RFC3, Replication factor C subunit 3 in Saccharomyces cerevisiae

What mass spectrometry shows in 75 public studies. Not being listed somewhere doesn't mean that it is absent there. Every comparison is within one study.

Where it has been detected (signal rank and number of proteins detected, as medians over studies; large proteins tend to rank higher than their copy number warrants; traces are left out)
- cultured cells — rank 1300 of 3300 (65 studies, middle half 1100 to 1500)
- meiotic cells — rank 1400 of 2600 (1 study)

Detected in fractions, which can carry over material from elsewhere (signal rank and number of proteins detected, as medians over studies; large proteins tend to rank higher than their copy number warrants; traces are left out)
- cultured cells, nucleus — rank 530 of 3400 (2 studies, 530 to 540)
- cultured cells, 78,000 g pellet — rank 510 of 2800 (1 study)
- cultured cells, chromatin — rank 740 of 4600 (1 study)
- cultured cells, ribosomes — rank 550 of 1900 (1 study)
- cultured cells, insoluble fraction — rank 870 of 3200 (2 studies, 790 to 960)
- cultured cells, 24,000 g pellet — rank 1000 of 3400 (1 study)

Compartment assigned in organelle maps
- nucleus — yeast cells

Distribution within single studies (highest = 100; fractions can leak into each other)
- fractions of cultured cells: 78,000 g pellet 100, 24,000 g pellet 47, 1,000 g pellet 33, 12,000 g pellet 31, down to 3,000 g pellet 24

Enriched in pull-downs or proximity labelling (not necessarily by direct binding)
- Sgo1-6His-3Flag pull-down vs untagged control, in affinity purifications of Sgo1-6His-3Flag from Saccharomyces cerevisiae cells arrested in benomyl vs affinity purifications from Saccharomyces cerevisiae cells arrested in benomyl: 3.8× (n=3)
- GFP-Psf2 pull-down vs untagged control, S phase, in anti-GFP pull-downs from Saccharomyces cerevisiae cells: 2.8× (n=3)
- GFP-Psf2 pull-down vs untagged control, hydroxyurea-arrested S phase, in anti-GFP pull-downs from Saccharomyces cerevisiae cells: 2.3× (n=3)
- His-Hsc82 pull-down vs untagged strain pull-down, in cobalt-affinity pull-downs from UV-irradiated Saccharomyces cerevisiae W303 cells: 9.6× (n=3)
- His-Hsp90-Bpa pull-down vs untagged strain pull-down, in cobalt-affinity pull-downs from UV-irradiated Saccharomyces cerevisiae W303 cells: 6.6× (n=3)

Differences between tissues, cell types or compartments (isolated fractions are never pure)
- pellet vs supernatant fraction, unstressed, in high-speed sedimentation fractions of cross-linked lysate of Saccharomyces cerevisiae cells expressing Myc-tagged Tpk3: 2.5× higher (n=3)